Proteins in the circulating perfusate of ex vivo perfused human axillary lymph nodes (1 to 295 of 1477)

Axillary lymph nodes removed during breast cancer surgery were kept alive outside the body by normothermic perfusion, and the fluid circulating through each node was collected for proteomics. Axillary nodes are the first site to which breast cancer usually spreads. This page pools nodes that were free of tumour but immunologically reactive with nodes that held macrometastases, deposits larger than 2 mm.

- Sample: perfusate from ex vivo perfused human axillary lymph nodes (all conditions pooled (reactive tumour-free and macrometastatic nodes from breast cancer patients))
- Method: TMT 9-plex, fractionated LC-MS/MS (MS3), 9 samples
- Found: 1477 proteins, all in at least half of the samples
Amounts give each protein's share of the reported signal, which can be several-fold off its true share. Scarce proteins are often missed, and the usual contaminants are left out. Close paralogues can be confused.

rank,gene_name,share (ppm)
1,ALB,110000
2,TF,37000
3,SERPINA1,24000
4,AHNAK,20000
5,HBB,18000
6,HBA1,16000
7,A2M,16000
8,CA1,14000
9,C3,11000
10,FGB,11000
11,FGG,10000
12,SPTAN1,9400
13,CP,8800
14,FLNA,8300
15,VIM,8000
16,SPTA1,8000
17,SPTB,7500
18,CFH,7400
19,HPX,7300
20,APOA1,7200
21,APOB,6700
22,CAT,6600
23,PLIN4,6000
24,FGA,6000
25,HP,5400
26,AKAP12,5200
27,CA2,5000
28,P0DOX5,5000
29,SPTBN1,4700
30,TLN1,4600
31,LMNA,4300
32,SERPINC1,4300
33,IGHG2,4100
34,FN1,4100
35,HBD,4100
36,CFB,4000
37,SELENBP1,3900
38,MYH9,3900
39,COL6A3,3800
40,ENO1,3700
41,LUM,3500
42,ADH1B,3500
43,TKT,3400
44,VCL,3400
45,PGK1,3300
46,KNG1,3300
47,ORM1,3300
48,GC,3100
49,ANK1,3100
50,TNXB,3100
51,AZGP1,3000
52,TPI1,2900
53,SLC4A1,2800
54,AFM,2800
55,PLEC,2800
56,APOA4,2700
57,PLG,2700
58,FABP4,2700
59,MAP4,2700
60,GAPDH,2600
61,MYH11,2600
62,APOD,2600
63,PKM,2600
64,CALD1,2500
65,LDHB,2400
66,SERPINA3,2400
67,A1BG,2300
68,APOH,2200
69,YWHAZ,2200
70,COL14A1,2200
71,VCP,2200
72,CALM3,2200
73,GPD1,2200
74,GPI,2100
75,ANXA2,2100
76,IGHM,2100
77,LTF,2100
78,MDH1,2100
79,IGHA1,2100
80,THBS1,2100
81,CES1,2000
82,CAST,2000
83,SERPINA7,2000
84,AMBP,2000
85,PLIN1,2000
86,PPIA,2000
87,YWHAE,2000
88,TAGLN,2000
89,FASN,2000
90,LAMC1,1900
91,H4C1,1900
92,LGALS1,1900
93,HSPA5,1800
94,GSN,1800
95,PRDX6,1700
96,FBN1,1700
97,CLEC3B,1700
98,LTA4H,1700
99,HSPA1B,1700
100,PGM1,1700
101,CALR,1700
102,CAVIN1,1700
103,TLN2,1700
104,ACTN1,1700
105,SORBS1,1700
106,RBP4,1600
107,ORM2,1600
108,AHSG,1600
109,FAH,1600
110,ACO1,1600
111,PARK7,1600
112,MCAM,1600
113,FLNB,1600
114,HSPG2,1600
115,CNDP2,1600
116,HSPA8,1600
117,EPB41,1500
118,ANXA6,1500
119,CLU,1500
120,PRDX1,1500
121,LDHA,1500
122,P4HB,1500
123,RPS27A,1500
124,F2,1500
125,C4BPA,1500
126,PDIA3,1500
127,VWF,1500
128,ALDH1A1,1400
129,ANXA1,1400
130,CFI,1400
131,EHD2,1400
132,P0DOX8,1400
133,LCP1,1400
134,FTL,1400
135,CFL1,1400
136,HSPB1,1400
137,ACTB,1400
138,F13A1,1400
139,TPM1,1300
140,ALDOA,1300
141,ITIH4,1300
142,VTN,1300
143,MSN,1300
144,C5,1300
145,CLTC,1200
146,APOA2,1200
147,TTR,1200
148,TMSB4X,1200
149,LAMB1,1200
150,ANXA5,1200
151,IGHG3,1200
152,MYO1C,1200
153,DCN,1200
154,CAP1,1200
155,SERPING1,1200
156,APEH,1200
157,PFN1,1200
158,HRG,1100
159,NPEPPS,1100
160,IGKC,1100
161,ACTN4,1100
162,PSMA7,1100
163,ATRN,1100
164,TALDO1,1100
165,ADH5,1100
166,YWHAB,1100
167,WDR1,1100
168,PPIB,1100
169,EEA1,1100
170,PEBP1,1100
171,PRDX2,1100
172,PGD,1100
173,HBG1,1100
174,SERPINF1,1000
175,P0DOX2,1000
176,HNRNPA2B1,1000
177,FHL1,1000
178,ITIH1,1000
179,CD163,1000
180,IGHG4,1000
181,PSAP,1000
182,PNP,1000
183,TXN,1000
184,PYGL,990
185,GDI1,980
186,UBA1,970
187,APCS,960
188,DDB1,950
189,EIF5A,940
190,LAP3,940
191,LAMA4,940
192,SOD1,920
193,CNDP1,920
194,ITIH2,920
195,TPM2,910
196,PSMA2,910
197,PGAM1,900
198,C1S,900
199,LASP1,890
200,LIPE,890
201,CAVIN2,890
202,VCAN,890
203,BASP1,890
204,COL3A1,880
205,PSMA1,880
206,RRBP1,870
207,C6,870
208,HSP90AA1,870
209,COL1A1,860
210,ABI3BP,850
211,DES,850
212,GSR,850
213,CRK,840
214,PSMA5,840
215,MAP1B,840
216,AGT,840
217,TAGLN2,840
218,ACTC1,830
219,C2,830
220,LTBP1,830
221,PSMA6,810
222,S100A9,810
223,BLVRB,810
224,STIP1,800
225,S100A8,800
226,DCTN2,780
227,ACSL1,780
228,IDH1,770
229,LAMB2,770
230,YWHAG,770
231,ME1,770
232,GSTP1,770
233,PDIA4,760
234,EPB42,750
235,NCL,750
236,CA3,750
237,CKB,740
238,DLD,740
239,PON1,740
240,GSTO1,740
241,CALU,740
242,APOE,740
243,CNN1,740
244,CAVIN3,740
245,FSCN1,730
246,MB,730
247,SPARC,730
248,SOD2,730
249,TGFBI,720
250,ESD,720
251,FERMT2,720
252,C9,720
253,ANXA4,720
254,EEF2,720
255,DPP3,720
256,RAD23B,690
257,YWHAQ,690
258,ALDH9A1,690
259,LRP1,690
260,HEBP2,690
261,PRKCSH,680
262,LGALS3BP,680
263,CAPZB,670
264,LMNB2,670
265,RNH1,670
266,FTH1,670
267,SPARCL1,670
268,CAND1,660
269,IQGAP1,660
270,PDCD6IP,660
271,OGN,660
272,RCN1,660
273,AKR1A1,660
274,EPB41L2,660
275,MYL6,650
276,HAGH,650
277,LRG1,650
278,KLKB1,640
279,HSPA4,640
280,F13B,630
281,PSMA3,630
282,EFEMP1,630
283,AHCY,630
284,UBE2N,630
285,GDI2,620
286,EIF4B,620
287,TNC,620
288,TNS1,620
289,ATP5F1B,620
290,ECM1,610
291,BCHE,600
292,ADD2,600
293,CAV1,600
294,GLOD4,600
295,CDC37,600

Plasma proteins such as albumin, serotransferrin, alpha-1-antitrypsin, complement C3 and the fibrinogen chains lead the list. Red cell proteins, including haemoglobin, carbonic anhydrase 1, erythrocytic spectrins and ankyrin-1, are also prominent, so blood in the perfusate or within the node's vessels contributes strongly. Perilipin-4 and ADH1B point to adipose tissue around the node, and the cytoskeletal and extracellular matrix proteins likely come from the node tissue itself.